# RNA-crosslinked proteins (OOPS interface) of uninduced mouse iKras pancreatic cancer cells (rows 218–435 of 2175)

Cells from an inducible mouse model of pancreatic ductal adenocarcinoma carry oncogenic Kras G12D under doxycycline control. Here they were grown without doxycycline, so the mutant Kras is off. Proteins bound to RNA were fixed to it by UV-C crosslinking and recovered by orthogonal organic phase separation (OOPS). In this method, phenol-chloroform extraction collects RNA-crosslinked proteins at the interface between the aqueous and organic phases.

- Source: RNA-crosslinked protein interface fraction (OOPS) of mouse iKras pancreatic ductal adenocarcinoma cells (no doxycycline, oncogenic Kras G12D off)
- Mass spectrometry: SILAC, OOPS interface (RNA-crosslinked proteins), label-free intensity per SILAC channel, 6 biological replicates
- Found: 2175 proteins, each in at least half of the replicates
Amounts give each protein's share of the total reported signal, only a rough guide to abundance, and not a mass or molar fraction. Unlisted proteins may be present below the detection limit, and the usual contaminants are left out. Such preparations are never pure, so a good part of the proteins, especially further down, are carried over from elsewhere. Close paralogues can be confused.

218. Rps12; 0.075%, detected in 5 of 6, usual location: nucleus and nucleolus
219. Ywhaz; 0.075%, usual location: cytoplasm and melanosome
220. Aldoa; 0.075%, usual location: cytoplasm and myofibril
221. Gpc1; 0.075%, usual location: cell membrane and endosome
222. Rpl7a; 0.073%, usual location: cytoplasm
223. Pdlim1; 0.073%, usual location: cytoplasm and cytoskeleton
224. Ewsr1; 0.073%, usual location: nucleus and cytoplasm
225. Akap8; 0.073%, usual location: nucleus and nucleolus
226. Mbnl1; 0.073%, usual location: nucleus and cytoplasm
227. Eif4h; 0.072%, usual location: cytoplasm and perinuclear region
228. Srrt; 0.072%, detected in 5 of 6, usual location: nucleus and nucleoplasm
229. Top1; 0.071%, detected in 5 of 6, usual location: nucleus and nucleolus
230. Hsp90aa1; 0.071%, usual location: nucleus and cytoplasm
231. Hnrnpdl; 0.071%, usual location: nucleus and cytoplasm
232. Cstf2; 0.071%, usual location: nucleus
233. Tpi1; 0.069%, usual location: cytoplasm
234. Atp5f1b; 0.068%, usual location: mitochondrion
235. Eif3d; 0.068%, usual location: cytoplasm
236. Gns; 0.067%, detected in 5 of 6, usual location: lysosome
237. Snrpd3; 0.067%, usual location: cytoplasm and cytosol
238. Kpnb1; 0.066%, usual location: cytoplasm and nucleus
239. Rps10; 0.066%, detected in 5 of 6, usual location: cytoplasm and nucleus
240. Ilf3; 0.066%, usual location: nucleus and nucleolus
241. Ncam1; 0.066%, usual location: cell membrane
242. Larp7; 0.065%, usual location: nucleus and nucleoplasm
243. Rps6; 0.065%, usual location: cytoplasm and nucleus
244. Raver1; 0.064%, detected in 5 of 6, usual location: nucleus and cytoplasm
245. Anxa5; 0.064%, detected in 5 of 6
246. Igf2bp3; 0.064%, usual location: nucleus and cytoplasm
247. Rps14; 0.063%, usual location: cytoplasm and nucleus
248. Uba1; 0.063%, detected in 5 of 6, usual location: cytoplasm and mitochondrion
249. Ubap2; 0.063%, usual location: nucleus and chromosome
250. Fabp5; 0.063%, detected in 5 of 6, usual location: cytoplasm and nucleus
251. Fau; 0.061%, usual location: nucleus and cytoplasm
252. Eef1g; 0.06%
253. Pura; 0.059%, usual location: nucleus
254. Gtf2f1; 0.058%, usual location: nucleus
255. Cdh6; 0.058%, usual location: cell membrane
256. Ylpm1; 0.057%, usual location: nucleus
257. Pdlim5; 0.057%, usual location: postsynaptic density and presynapse
258. Lgals3bp; 0.057%, detected in 5 of 6, usual location: secreted and extracellular space
259. Rps5; 0.057%, usual location: cytoplasm and nucleus
260. Lpp; 0.056%, usual location: nucleus and cytoplasm
261. Sf3a3; 0.056%, usual location: nucleus
262. Map4; 0.056%, usual location: cytoplasm and cytoskeleton
263. Tcof1; 0.056%, usual location: nucleus and nucleolus
264. Chtop; 0.056%, usual location: nucleus and nucleolus
265. Lamb1; 0.056%, usual location: secreted and extracellular space
266. Eif4g1; 0.055%, usual location: cytoplasm and nucleus
267. Srsf2; 0.055%, detected in 5 of 6, usual location: nucleus and nucleoplasm
268. Ahnak2; 0.055%
269. Utp14a; 0.054%, usual location: nucleus and nucleolus
270. Rbm39; 0.053%, detected in 5 of 6, usual location: nucleus
271. Son; 0.053%, usual location: nucleus
272. Rtcb; 0.053%, usual location: nucleus and cytoplasm
273. Rpl32; 0.053%, usual location: cytoplasm
274. Cct2; 0.052%, usual location: cytoplasm
275. Igf2bp2; 0.052%, usual location: nucleus and cytoplasm
276. Numa1; 0.052%, usual location: nucleus and nucleoplasm
277. Luc7l3; 0.052%, detected in 5 of 6, usual location: nucleus
278. Prpf8; 0.051%, usual location: nucleus
279. S100a11; 0.051%, detected in 5 of 6, usual location: cytoplasm and nucleus
280. Rbm15b; 0.051%, detected in 5 of 6, usual location: nucleus and nucleoplasm
281. Pgam1; 0.051%
282. Prdx2; 0.051%, detected in 5 of 6, usual location: cytoplasm
283. Rps16; 0.05%, detected in 5 of 6, usual location: cytoplasm and nucleus
284. U2af1; 0.049%, detected in 5 of 6, usual location: nucleus
285. Snrnp70; 0.049%, usual location: nucleus and nucleoplasm
286. Acin1; 0.049%, usual location: nucleus and nucleoplasm
287. Ddx56; 0.049%, usual location: nucleus and nucleolus
288. Hnrnpll; 0.049%, detected in 5 of 6
289. Ddx46; 0.048%, usual location: nucleus and cajal body
290. H4c1; 0.048%, usual location: nucleus and chromosome
291. Tra2b; 0.047%, usual location: nucleus
292. D3YXG3; 0.047%, detected in 5 of 6
293. Pabpn1; 0.047%, usual location: cytoplasm and nucleus
294. Atp1b1; 0.047%, detected in 5 of 6, usual location: cell membrane and apical cell membrane
295. U2surp; 0.047%, usual location: nucleus
296. Prpf40a; 0.047%, detected in 5 of 6, usual location: nucleus
297. Rpl39; 0.047%, detected in 5 of 6, usual location: cytoplasm
298. Cttn; 0.046%, usual location: cytoplasm and cytoskeleton
299. Sptbn1; 0.046%, usual location: cytoplasm and cytoskeleton
300. Rps9; 0.046%, detected in 5 of 6, usual location: cytoplasm and nucleus
301. Krt7; 0.046%
302. Eef1d; 0.046%, usual location: nucleus
303. Dek; 0.046%, detected in 5 of 6, usual location: nucleus
304. Hyou1; 0.046%, usual location: endoplasmic reticulum
305. Nherf1; 0.046%, usual location: cytoplasm and apical cell membrane
306. Thbs1; 0.046%, detected in 5 of 6, usual location: secreted and cell surface
307. Tnks1bp1; 0.045%, usual location: nucleus and cytoplasm
308. Snrpg; 0.045%, detected in 5 of 6, usual location: cytoplasm and cytosol
309. Rpl17; 0.044%, detected in 5 of 6, usual location: cytoplasm
310. Rpl13a; 0.044%, detected in 5 of 6, usual location: cytoplasm
311. Glg1; 0.044%, detected in 5 of 6, usual location: cell membrane and Golgi
312. Cnn3; 0.044%, detected in 5 of 6
313. Ybx3; 0.044%, usual location: cytoplasm and nucleus
314. Stip1; 0.044%, usual location: cytoplasm and nucleus
315. Ankhd1; 0.043%
316. Dstn; 0.043%
317. Luzp1; 0.043%, detected in 5 of 6, usual location: cytoplasm and cytoskeleton
318. Col18a1; 0.042%, detected in 5 of 6, usual location: secreted and extracellular space
319. H2ac12/Hist1h2af; 0.042%, usual location: nucleus and chromosome
320. Srsf6; 0.042%, usual location: nucleus
321. Tubb2b/Tubb2a; 0.041%, detected in 5 of 6, usual location: cytoplasm and cytoskeleton
322. Aldh2; 0.041%, usual location: mitochondrion
323. Eif4g2; 0.041%
324. Pum2; 0.041%, usual location: cytoplasm and cytoplasmic granule
325. Myrf; 0.041%, usual location: endoplasmic reticulum and nucleus
326. Aimp1; 0.041%, usual location: nucleus and cytoplasm
327. Nop58; 0.041%, usual location: nucleus and nucleolus
328. Dpysl2; 0.04%, usual location: cytoplasm and cytosol
329. Txn; 0.04%, detected in 5 of 6, usual location: nucleus and cytoplasm
330. Dkc1; 0.04%, usual location: nucleus and nucleolus
331. Anp32e; 0.04%, detected in 5 of 6, usual location: cytoplasm and nucleus
332. Slc3a2; 0.039%, detected in 5 of 6, usual location: apical cell membrane and cell membrane
333. Lgals3; 0.039%, detected in 5 of 6, usual location: cytoplasm and nucleus
334. Atxn2l; 0.039%, usual location: membrane and cytoplasm
335. Itgav; 0.039%, detected in 5 of 6, usual location: cell membrane and cell junction
336. Rps13; 0.039%, detected in 5 of 6, usual location: cytoplasm and nucleus
337. Rrs1; 0.039%, usual location: nucleus and nucleolus
338. Igfbp7; 0.038%, detected in 5 of 6, usual location: secreted
339. Rps17; 0.038%, detected in 5 of 6, usual location: cytoplasm and nucleus
340. Rps26; 0.038%, detected in 5 of 6, usual location: cytoplasm and cytosol
341. Sptan1; 0.038%, detected in 5 of 6, usual location: cytoplasm and cytoskeleton
342. Fasn; 0.038%, usual location: cytoplasm and melanosome
343. Cgn; 0.038%, detected in 5 of 6, usual location: cell junction and tight junction
344. Pspc1; 0.037%, detected in 5 of 6, usual location: nucleus and nucleolus
345. Metap1; 0.037%, detected in 5 of 6, usual location: cytoplasm
346. Cct5; 0.037%, detected in 5 of 6, usual location: cytoplasm and cytoskeleton
347. Afdn; 0.037%, usual location: cell junction and adherens junction
348. Prdx4; 0.037%, detected in 5 of 6, usual location: cytoplasm and endoplasmic reticulum
349. Eif5a/Eif5a2; 0.037%, usual location: cytoplasm and nucleus
350. Rnh1; 0.036%, usual location: cytoplasm and nucleus
351. Hmgn5; 0.035%, usual location: nucleus
352. Gar1; 0.035%, detected in 5 of 6, usual location: nucleus and nucleolus
353. Fblim1; 0.035%, detected in 5 of 6, usual location: cell junction and focal adhesion
354. Tes; 0.035%, usual location: cytoplasm and cell junction
355. Rps19; 0.035%, detected in 5 of 6, usual location: cytoplasm and nucleus
356. Nop56; 0.035%, detected in 5 of 6, usual location: nucleus and nucleolus
357. Lamp2; 0.035%, detected in 4 of 6, usual location: lysosome and endosome membrane
358. Ptbp3; 0.035%
359. Scrib; 0.035%, usual location: cell membrane and cell junction
360. Acta1/Actc1/Actg2/…; 0.035%, detected in 5 of 6, usual location: cytoplasm and cytoskeleton
361. S100a6; 0.035%, detected in 5 of 6, usual location: nucleus and cytoplasm
362. Ldlr; 0.035%, usual location: cell membrane and membrane
363. Rpl10/Rpl10l; 0.034%, usual location: cytoplasm
364. 2200002D01Rik; 0.034%, detected in 5 of 6
365. Sorbs2; 0.034%, detected in 4 of 6, usual location: cytoplasm and perinuclear region
366. Cpd; 0.034%, detected in 5 of 6, usual location: cell membrane
367. Hnrnpul1; 0.034%, detected in 5 of 6, usual location: nucleus
368. Slirp; 0.034%, detected in 4 of 6, usual location: mitochondrion and nucleus
369. Prp4k; 0.034%, usual location: nucleus and chromosome
370. Anxa6; 0.034%, detected in 5 of 6, usual location: cytoplasm and melanosome
371. Iqgap1; 0.034%, detected in 5 of 6, usual location: cell membrane and nucleus
372. Nop2; 0.034%, usual location: nucleus and nucleolus
373. Poldip3; 0.034%, usual location: nucleus and cytoplasm
374. Rbm19; 0.034%, usual location: nucleus and nucleolus
375. Sf3a1; 0.033%, usual location: nucleus
376. Znf326; 0.033%, usual location: nucleus
377. Tuba1a/Tuba3a; 0.033%, detected in 5 of 6, usual location: cytoplasm and cytoskeleton
378. Plxnb2; 0.033%, detected in 5 of 6, usual location: cell membrane
379. Mrps30; 0.033%, detected in 5 of 6, usual location: mitochondrion
380. Rbfox2; 0.033%, usual location: nucleus and cytoplasm
381. Pabpc4; 0.032%
382. Itga6; 0.032%, usual location: cell membrane
383. Lima1; 0.032%, usual location: cytoplasm and cell junction
384. Dync1h1; 0.032%, usual location: cytoplasm and cytoskeleton
385. Pum3; 0.032%, detected in 5 of 6, usual location: nucleus and nucleolus
386. Ctnnb1; 0.032%, usual location: cytoplasm and nucleus
387. Sltm; 0.032%, usual location: nucleus
388. Ddx1; 0.032%, usual location: nucleus and cytoplasm
389. Rsl1d1; 0.032%, usual location: nucleus and nucleolus
390. Rpl13; 0.031%, usual location: cytoplasm
391. Ran; 0.031%, usual location: nucleus and cytoplasm
392. Lmo7; 0.03%
393. Txndc5; 0.03%, usual location: endoplasmic reticulum
394. Chd1; 0.03%, usual location: nucleus and cytoplasm
395. Kif5b; 0.029%, usual location: cytoplasm and cytoskeleton
396. Racgap1; 0.029%, usual location: nucleus and cytoplasm
397. Cnn2; 0.029%, detected in 5 of 6
398. Capg; 0.029%, detected in 5 of 6, usual location: nucleus and cytoplasm
399. Ganab; 0.029%, detected in 5 of 6, usual location: endoplasmic reticulum and Golgi
400. Atp5f1a; 0.029%, detected in 5 of 6, usual location: mitochondrion and cell membrane
401. Rbms2; 0.029%, usual location: nucleus
402. Rbm25; 0.029%, usual location: nucleus and cytoplasm
403. Fxr1; 0.029%, usual location: cytoplasm and cytoplasmic ribonucleoprotein granule
404. Cdh2; 0.029%, detected in 5 of 6, usual location: cell membrane and sarcolemma
405. Sf3b2; 0.029%, detected in 5 of 6, usual location: nucleus
406. Lgals2; 0.029%
407. Mphosph10; 0.029%, usual location: nucleus and nucleolus
408. Puf60; 0.028%, detected in 5 of 6, usual location: nucleus
409. Ezr; 0.028%, usual location: apical cell membrane and cell projection
410. Lad1; 0.028%, detected in 5 of 6, usual location: secreted and extracellular space
411. Zfr; 0.028%, usual location: nucleus and cytoplasm
412. Nedd4; 0.028%, detected in 5 of 6, usual location: cytoplasm and nucleus
413. Rbm22; 0.028%, usual location: nucleus and cytoplasm
414. Rbm28; 0.028%, usual location: nucleus and nucleolus
415. Cltc; 0.028%, usual location: cytoplasmic vesicle membrane and membrane
416. Abcf1; 0.028%, detected in 5 of 6, usual location: cytoplasm and nucleus
417. Rbm6; 0.028%, detected in 5 of 6
418. Slc12a7; 0.028%, detected in 5 of 6, usual location: cell membrane
419. Rnps1; 0.027%, usual location: nucleus and cytoplasm
420. Rpl30; 0.027%, usual location: cytoplasm
421. Gclm; 0.027%, detected in 5 of 6
422. Pdlim7; 0.027%, usual location: cytoplasm and cytoskeleton
423. Ik; 0.027%, usual location: nucleus and nucleoplasm
424. Tagln2; 0.027%
425. Ilf2; 0.027%, detected in 4 of 6, usual location: nucleus and nucleolus
426. Lrrc47; 0.027%
427. Stau1; 0.027%, detected in 5 of 6, usual location: cytoplasm and rough endoplasmic reticulum
428. Zc3h7b; 0.027%, detected in 5 of 6
429. Ugdh; 0.027%, detected in 5 of 6
430. Ddx3y; 0.026%, detected in 5 of 6, usual location: cytoplasm and nucleus
431. Pfn1; 0.026%, detected in 5 of 6, usual location: cytoplasm and cytoskeleton
432. Dpysl3; 0.026%, detected in 5 of 6
433. Ddx23; 0.026%, detected in 5 of 6
434. Sf3b1; 0.026%, usual location: nucleus
435. Mrpl41; 0.026%, detected in 5 of 6, usual location: mitochondrion